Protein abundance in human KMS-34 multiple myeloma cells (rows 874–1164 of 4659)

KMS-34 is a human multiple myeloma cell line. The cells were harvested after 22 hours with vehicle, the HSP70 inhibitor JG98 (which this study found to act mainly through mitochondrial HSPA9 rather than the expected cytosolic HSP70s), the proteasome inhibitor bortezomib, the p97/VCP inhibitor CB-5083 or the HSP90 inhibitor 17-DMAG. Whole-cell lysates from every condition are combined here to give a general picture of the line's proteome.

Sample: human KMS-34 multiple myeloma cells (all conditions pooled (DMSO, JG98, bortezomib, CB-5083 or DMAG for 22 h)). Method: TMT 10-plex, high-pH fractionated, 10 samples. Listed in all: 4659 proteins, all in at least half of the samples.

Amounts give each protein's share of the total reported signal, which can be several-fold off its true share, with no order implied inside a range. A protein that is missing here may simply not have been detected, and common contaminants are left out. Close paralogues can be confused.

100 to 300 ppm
symbol,protein_id,name
ABCF3,Q9NUQ8,ATP-binding cassette sub-family F member 3
ACACA,Q13085,Acetyl-CoA carboxylase 1
ACAD9,Q9H845,"Complex I assembly factor ACAD9, mitochondrial"
ACBD3,Q9H3P7,Golgi resident protein GCP60
ACOT7,O00154,Cytosolic acyl coenzyme A thioester hydrolase
ACP1,P24666,Low molecular weight phosphotyrosine protein phosphatase
ACSL4,O60488,Long-chain-fatty-acid--CoA ligase 4
ADSL,P30566,Adenylosuccinate lyase
AGPS,O00116,"Alkyldihydroxyacetonephosphate synthase, peroxisomal"
AKR1A1,P14550,Aldo-keto reductase family 1 member A1
AKR1B1,P15121,Aldo-keto reductase family 1 member B1
ALDH5A1,P51649,"Succinate-semialdehyde dehydrogenase, mitochondrial"
ALDH9A1,P49189,4-trimethylaminobutyraldehyde dehydrogenase
AP2B1,P63010,AP-2 complex subunit beta
APEH,P13798,Acylamino-acid-releasing enzyme
API5,Q9BZZ5,Apoptosis inhibitor 5
ARF1/ARF3,P84077,ADP-ribosylation factor 1
ATAD2,Q6PL18,ATPase family AAA domain-containing protein 2
ATL3,Q6DD88,Atlastin-3
ATP1B3,P54709,Sodium/potassium-transporting ATPase subunit beta-3
ATP5F1D,P30049,"ATP synthase F(1) complex subunit delta, mitochondrial"
ATP5F1E/ATP5F1EP2,P56381,"ATP synthase F(1) complex subunit epsilon, mitochondrial"
ATP6V1G1,O75348,V-type proton ATPase subunit G 1
BAG3,O95817,BAG family molecular chaperone regulator 3
BAG6,P46379,Large proline-rich protein BAG6
BCAS2,O75934,Pre-mRNA-splicing factor SPF27
BCKDHA,P12694,"2-oxoisovalerate dehydrogenase subunit alpha, mitochondrial"
BIN2,Q9UBW5,Bridging integrator 2
BLVRB,P30043,Flavin reductase (NADPH)
BMS1,Q14692,Ribosome biogenesis protein BMS1 homolog
BUD31,P41223,Protein BUD31 homolog
BZW2,Q9Y6E2,eIF5-mimic protein 1
C1QBP,Q07021,"Complement component 1 Q subcomponent-binding protein, mitochondrial"
CAMK2D,Q13557,Calcium/calmodulin-dependent protein kinase type II subunit delta
CCAR2,Q8N163,Cell cycle and apoptosis regulator protein 2
CD47,Q08722,Leukocyte surface antigen CD47
CDK1,P06493,Cyclin-dependent kinase 1
CDK5RAP3,Q96JB5,CDK5 regulatory subunit-associated protein 3
CELF1,Q92879,CUGBP Elav-like family member 1
CHERP,Q8IWX8,Calcium homeostasis endoplasmic reticulum protein
CISD1,Q9NZ45,CDGSH iron-sulfur domain-containing protein 1
CISD2,Q8N5K1,CDGSH iron-sulfur domain-containing protein 2
CLGN,O14967,Calmegin
CLPX,O76031,"ATP-dependent clpX-like chaperone, mitochondrial"
CLTA,P09496,Clathrin light chain A
CLTB,P09497,Clathrin light chain B
CNP,P09543,"2',3'-cyclic-nucleotide 3'-phosphodiesterase"
COPB1,P53618,Coatomer subunit beta
COPE,O14579,Coatomer subunit epsilon
COPS3,Q9UNS2,COP9 signalosome complex subunit 3
COPS4,Q9BT78,COP9 signalosome complex subunit 4
COX17,Q14061,Cytochrome c oxidase copper chaperone
CSK,P41240,Tyrosine-protein kinase CSK
CSRP1,P21291,Cysteine and glycine-rich protein 1
CTSB,P07858,Cathepsin B
CUTA,O60888,Protein CutA
CYB5R3,P00387,NADH-cytochrome b5 reductase 3
CYC1,P08574,"Cytochrome c1, heme protein, mitochondrial"
DAP3,P51398,Small ribosomal subunit protein mS29
DAZAP1,Q96EP5,DAZ-associated protein 1
DCPS,Q96C86,m7GpppX diphosphatase
DDOST,P39656,Dolichyl-diphosphooligosaccharide--protein glycosyltransferase 48 kDa subunit
DDX39B,Q13838,Spliceosome RNA helicase DDX39B
DDX6,P26196,Probable ATP-dependent RNA helicase DDX6
DENR,O43583,Density-regulated protein
DHFR,P00374,Dihydrofolate reductase
DIAPH1,O60610,Protein diaphanous homolog 1
DNAJB11,Q9UBS4,DnaJ homolog subfamily B member 11
DNAJC19,Q96DA6,Mitochondrial import inner membrane translocase subunit TIM14
DNTTIP2,Q5QJE6,Deoxynucleotidyltransferase terminal-interacting protein 2
DPP3,Q9NY33,Dipeptidyl peptidase 3
DTYMK,P23919,Thymidylate kinase
DYNC1I2,Q13409,Cytoplasmic dynein 1 intermediate chain 2
DYNLL1,P63167,"Dynein light chain 1, cytoplasmic"
EBNA1BP2,Q99848,Probable rRNA-processing protein EBP2
EDC4,Q6P2E9,Enhancer of mRNA-decapping protein 4
EHBP1L1,Q8N3D4,EH domain-binding protein 1-like protein 1
EHD4,Q9H223,EH domain-containing protein 4
EIF2AK2,P19525,"Interferon-induced, double-stranded RNA-activated protein kinase"
ELMO1,Q92556,Engulfment and cell motility protein 1
ELOC,Q15369,Elongin-C
EMC2,Q15006,ER membrane protein complex subunit 2
EML4,Q9HC35,Echinoderm microtubule-associated protein-like 4
ENSA,O43768,Alpha-endosulfine
ERGIC3,Q9Y282,Endoplasmic reticulum-Golgi intermediate compartment protein 3
ETF1,P62495,Eukaryotic peptide chain release factor subunit 1
ETHE1,O95571,"Persulfide dioxygenase ETHE1, mitochondrial"
FAM120A,Q9NZB2,Constitutive coactivator of PPAR-gamma-like protein 1
FKBP11,Q9NYL4,Peptidyl-prolyl cis-trans isomerase FKBP11
FUBP3,Q96I24,Far upstream element-binding protein 3
G3BP2,Q9UN86,Ras GTPase-activating protein-binding protein 2
GALNT2,Q10471,Polypeptide N-acetylgalactosaminyltransferase 2
GAR1,Q9NY12,H/ACA ribonucleoprotein complex subunit 1
GATD3,P0DPI2,"Glutamine amidotransferase-like class 1 domain-containing protein 3, mitochondrial"
GBE1,Q04446,"1,4-alpha-glucan-branching enzyme"
GCDH,Q92947,"Glutaryl-CoA dehydrogenase, mitochondrial"
GIGYF2,Q6Y7W6,GRB10-interacting GYF protein 2
GLOD4,Q9HC38,Glyoxalase domain-containing protein 4
GMPS,P49915,GMP synthase [glutamine-hydrolyzing]
GNAS,P63092,Guanine nucleotide-binding protein G(s) subunit alpha isoforms short
GOLM2,Q6P4E1,Protein GOLM2
GRPEL1,Q9HAV7,"GrpE protein homolog 1, mitochondrial"
GRWD1,Q9BQ67,Glutamate-rich WD repeat-containing protein 1
H1-2,P16403,Histone H1.2
HDAC2,Q92769,Histone deacetylase 2
HINT1,P49773,Adenosine 5'-monophosphoramidase HINT1
HMGCS1,Q01581,"Hydroxymethylglutaryl-CoA synthase, cytoplasmic"
HMGN1,P05114,Non-histone chromosomal protein HMG-14
HNRNPH2,P55795,Heterogeneous nuclear ribonucleoprotein H2
HSP90AB2P,Q58FF8,Putative heat shock protein HSP 90-beta 2
HSPA14,Q0VDF9,Heat shock 70 kDa protein 14
HYPK,Q9NX55,Huntingtin-interacting protein K
IDE,P14735,Insulin-degrading enzyme
IDH3B,O43837,"Isocitrate dehydrogenase [NAD] subunit beta, mitochondrial"
IGF2BP2,Q9Y6M1,Insulin-like growth factor 2 mRNA-binding protein 2
INSR,P06213,Insulin receptor
KIF11,P52732,Kinesin-like protein KIF11
KLC1,Q07866,Kinesin light chain 1
KPNA2,P52292,Importin subunit alpha-1
LARP7,Q4G0J3,La-related protein 7
LSM14A,Q8ND56,Protein LSM14 homolog A
LSS,P48449,Lanosterol synthase
LYAR,Q9NX58,Cell growth-regulating nucleolar protein
LYPLA1,O75608,Acyl-protein thioesterase 1
LYPLA2,O95372,Acyl-protein thioesterase 2
MACF1,Q9UPN3,"Microtubule-actin cross-linking factor 1, isoforms 1/2/3/4/5"
MACROH2A1,O75367,Core histone macro-H2A.1
MAP2K1,Q02750,Dual specificity mitogen-activated protein kinase kinase 1
MAP2K3,P46734,Dual specificity mitogen-activated protein kinase kinase 3
MCTS1,Q9ULC4,Malignant T-cell-amplified sequence 1
METAP1,P53582,Methionine aminopeptidase 1
MIF,P14174,Macrophage migration inhibitory factor
MMAB,Q96EY8,Corrinoid adenosyltransferase MMAB
MRE11,P49959,Double-strand break repair protein MRE11
MRPL1,Q9BYD6,Large ribosomal subunit protein uL1m
MRPL46,Q9H2W6,Large ribosomal subunit protein mL46
MRPS31,Q92665,Small ribosomal subunit protein mS31
MRPS5,P82675,Small ribosomal subunit protein uS5m
MRPS7,Q9Y2R9,Small ribosomal subunit protein uS7m
MRPS9,P82933,Small ribosomal subunit protein uS9m
MRTO4,Q9UKD2,mRNA turnover protein 4 homolog
MSH2,P43246,DNA mismatch repair protein Msh2
MYEF2,Q9P2K5,Myelin expression factor 2
MYH10,P35580,Myosin-10
NAA50,Q9GZZ1,N-alpha-acetyltransferase 50
NCAPD2,Q15021,Condensin complex subunit 1
NCAPH,Q15003,Condensin complex subunit 2
NCBP1,Q09161,Nuclear cap-binding protein subunit 1
NDUFB9,Q9Y6M9,NADH dehydrogenase [ubiquinone] 1 beta subcomplex subunit 9
NDUFS3,O75489,"NADH dehydrogenase [ubiquinone] iron-sulfur protein 3, mitochondrial"
NDUFV2,P19404,"NADH dehydrogenase [ubiquinone] flavoprotein 2, mitochondrial"
NFKB2,Q00653,Nuclear factor NF-kappa-B p100 subunit
NFS1,Q9Y697,Cysteine desulfurase
NKRF,O15226,NF-kappa-B-repressing factor
NMT1,P30419,Glycylpeptide N-tetradecanoyltransferase 1
NOP10,Q9NPE3,H/ACA ribonucleoprotein complex subunit 3
NPC2,P61916,NPC intracellular cholesterol transporter 2
NSFL1C,Q9UNZ2,NSFL1 cofactor p47
NUDCD2,Q8WVJ2,NudC domain-containing protein 2
NUDT5,Q9UKK9,ADP-sugar pyrophosphatase
NUP98,P52948,Nuclear pore complex protein Nup98-Nup96
OAS2,P29728,2'-5'-oligoadenylate synthase 2
OSBP,P22059,Oxysterol-binding protein 1
OTUB1,Q96FW1,Ubiquitin thioesterase OTUB1
P4HA1,P13674,Prolyl 4-hydroxylase subunit alpha-1
PABPN1,Q86U42,Polyadenylate-binding protein 2
PALM2AKAP2,Q9Y2D5,PALM2-AKAP2 fusion protein
PALS2,Q9NZW5,Protein PALS2
PCMT1,P22061,Protein-L-isoaspartate(D-aspartate) O-methyltransferase
PCYT1A,P49585,Choline-phosphate cytidylyltransferase A
PDS5B,Q9NTI5,Sister chromatid cohesion protein PDS5 homolog B
PES1,O00541,Pescadillo homolog
PFAS,O15067,Phosphoribosylformylglycinamidine synthase
PFDN1,O60925,Prefoldin subunit 1
PFDN5,Q99471,Prefoldin subunit 5
PFKL,P17858,"ATP-dependent 6-phosphofructokinase, liver type"
PGAM5,Q96HS1,"Serine/threonine-protein phosphatase PGAM5, mitochondrial"
PGRMC1,O00264,Membrane-associated progesterone receptor component 1
PHIP,Q8WWQ0,PH-interacting protein
PKP2,Q99959,Plakophilin-2
PML,P29590,Protein PML
PMPCB,O75439,Mitochondrial-processing peptidase subunit beta
POLR1A,O95602,DNA-directed RNA polymerase I subunit RPA1
PPP3CA,Q08209,Protein phosphatase 3 catalytic subunit alpha
PPP5C,P53041,Serine/threonine-protein phosphatase 5
PRKACA,P17612,cAMP-dependent protein kinase catalytic subunit alpha
PRKAR2A,P13861,cAMP-dependent protein kinase type II-alpha regulatory subunit
PRMT5,O14744,Protein arginine N-methyltransferase 5
PRPF3,O43395,U4/U6 small nuclear ribonucleoprotein Prp3
PSMA3,P25788,Proteasome subunit alpha type-3
PSMA5,P28066,Proteasome subunit alpha type-5
PSMB1,P20618,Proteasome subunit beta type-1
PSMD14,O00487,26S proteasome non-ATPase regulatory subunit 14
PSMD9,O00233,26S proteasome non-ATPase regulatory subunit 9
PSME3IP1,Q9GZU8,PSME3-interacting protein
PTGES2,Q9H7Z7,Prostaglandin E synthase 2
PTPN1,P18031,Tyrosine-protein phosphatase non-receptor type 1
PURA,Q00577,Transcriptional activator protein Pur-alpha
PYCR2,Q96C36,Pyrroline-5-carboxylate reductase 2
PYM1,Q9BRP8,Partner of Y14 and mago
RAB11B/RAB11A,Q15907,Ras-related protein Rab-11B
RAB1B/RAB1C,Q9H0U4,Ras-related protein Rab-1B
RAB21,Q9UL25,Ras-related protein Rab-21
RAB27A,P51159,Ras-related protein Rab-27A
RAB35,Q15286,Ras-related protein Rab-35
RAB6A,P20340,Ras-related protein Rab-6A
RAD21,O60216,Double-strand-break repair protein rad21 homolog
RAD23A,P54725,UV excision repair protein RAD23 homolog A
RBM12,Q9NTZ6,RNA-binding protein 12
RDX,P35241,Radixin
RFC4,P35249,Replication factor C subunit 4
RNF213,Q63HN8,E3 ubiquitin-protein ligase RNF213
RNH1,P13489,Ribonuclease inhibitor
RPL14,P50914,Large ribosomal subunit protein eL14
RPL29,P47914,Large ribosomal subunit protein eL29
RPL35,P42766,Large ribosomal subunit protein uL29
RPL36,Q9Y3U8,Large ribosomal subunit protein eL36
RPL37,P61927,Large ribosomal subunit protein eL37
RPL37A,P61513,Large ribosomal subunit protein eL43
RPN2,P04844,Dolichyl-diphosphooligosaccharide--protein glycosyltransferase subunit 2
RPS24,P62847,Small ribosomal subunit protein eS24
RPS25,P62851,Small ribosomal subunit protein eS25
RPS26/RPS26P11,P62854,Small ribosomal subunit protein eS26
RPS27,P42677,Small ribosomal subunit protein eS27
RPS29,P62273,Small ribosomal subunit protein uS14
RTRAF,Q9Y224,"RNA transcription, translation and transport factor protein"
SACM1L,Q9NTJ5,Phosphatidylinositol-3-phosphatase SAC1
SAMD9,Q5K651,Sterile alpha motif domain-containing protein 9
SDHB,P21912,"Succinate dehydrogenase [ubiquinone] iron-sulfur subunit, mitochondrial"
SEC16A,O15027,Protein transport protein Sec16A
SEC22B,O75396,Vesicle-trafficking protein SEC22b
SEPTIN2,Q15019,Septin-2
SF1,Q15637,Splicing factor 1
SF3A2,Q15428,Splicing factor 3A subunit 2
SFXN1,Q9H9B4,Sideroflexin-1
SGTA,O43765,Small glutamine-rich tetratricopeptide repeat-containing protein alpha
SH3BGRL,O75368,Adapter SH3BGRL
SH3BGRL3,Q9H299,SH3 domain-binding glutamic acid-rich-like protein 3
SH3GLB2,Q9NR46,Endophilin-B2
SLC7A5,Q01650,Large neutral amino acids transporter small subunit 1
SLTM,Q9NWH9,SAFB-like transcription modulator
SMARCB1,Q12824,SWI/SNF-related matrix-associated actin-dependent regulator of chromatin subfamily B member 1
SMARCC1,Q92922,SWI/SNF complex subunit SMARCC1
SMARCE1,Q969G3,SWI/SNF-related matrix-associated actin-dependent regulator of chromatin subfamily E member 1
SNAP23,O00161,Synaptosomal-associated protein 23
SNRPA,P09012,U1 small nuclear ribonucleoprotein A
SNRPC,P09234,U1 small nuclear ribonucleoprotein C
SNRPN/SNRPB,P63162,Small nuclear ribonucleoprotein-associated protein N
SNX2,O60749,Sorting nexin-2
SNX5,Q9Y5X3,Sorting nexin-5
SON,P18583,Protein SON
SPAG9,O60271,C-Jun-amino-terminal kinase-interacting protein 4
SPCS2,Q15005,Signal peptidase complex subunit 2
SRSF2,Q01130,Serine/arginine-rich splicing factor 2
SSR4,P51571,Translocon-associated protein subunit delta
STAT1,P42224,Signal transducer and activator of transcription 1-alpha/beta
STIM1,Q13586,Stromal interaction molecule 1
STK26,Q9P289,Serine/threonine-protein kinase 26
SUCLA2,Q9P2R7,"Succinate--CoA ligase [ADP-forming] subunit beta, mitochondrial"
SUCLG1,P53597,"Succinate--CoA ligase [ADP/GDP-forming] subunit alpha, mitochondrial"
SUMF2,Q8NBJ7,Inactive C-alpha-formylglycine-generating enzyme 2
SUPV3L1,Q8IYB8,"ATP-dependent RNA helicase SUPV3L1, mitochondrial"
TBL2,Q9Y4P3,Transducin beta-like protein 2
TCERG1,O14776,Transcription elongation regulator 1
TFG,Q92734,Protein TFG
TGOLN2,O43493,Trans-Golgi network integral membrane protein 2
THUMPD1,Q9NXG2,THUMP domain-containing protein 1
TIMM13,Q9Y5L4,Mitochondrial import inner membrane translocase subunit Tim13
TIMM50,Q3ZCQ8,Mitochondrial import inner membrane translocase subunit TIM50
TIMM9,Q9Y5J7,Mitochondrial import inner membrane translocase subunit Tim9
TMED4,Q7Z7H5,Transmembrane emp24 domain-containing protein 4
TMOD3,Q9NYL9,Tropomodulin-3
TOMM34,Q15785,Mitochondrial import receptor subunit TOM34
TPX2,Q9ULW0,Targeting protein for Xklp2
TUBB2B,Q9BVA1,Tubulin beta-2B chain
U2AF2,P26368,Splicing factor U2AF 65 kDa subunit
U2SURP,O15042,U2 snRNP-associated SURP motif-containing protein
UBA5,Q9GZZ9,Ubiquitin-like modifier-activating enzyme 5
UBE2L3,P68036,Ubiquitin-conjugating enzyme E2 L3
UBE2O,Q9C0C9,(E3-independent) E2 ubiquitin-conjugating enzyme
UBR4,Q5T4S7,E3 ubiquitin-protein ligase UBR4
UNC45A,Q9H3U1,Protein unc-45 homolog A
UQCRFS1/UQCRFS1P1,P47985,"Cytochrome b-c1 complex subunit Rieske, mitochondrial"
UTP11,Q9Y3A2,Probable U3 small nucleolar RNA-associated protein 11
UTP14A,Q9BVJ6,U3 small nucleolar RNA-associated protein 14 homolog A
VASP,P50552,Vasodilator-stimulated phosphoprotein
WBP11,Q9Y2W2,WW domain-binding protein 11
XPO1,O14980,Exportin-1
YWHAH,Q04917,14-3-3 protein eta
ZFR,Q96KR1,Zinc finger RNA-binding protein
ZNF622,Q969S3,Cytoplasmic 60S subunit biogenesis factor ZNF622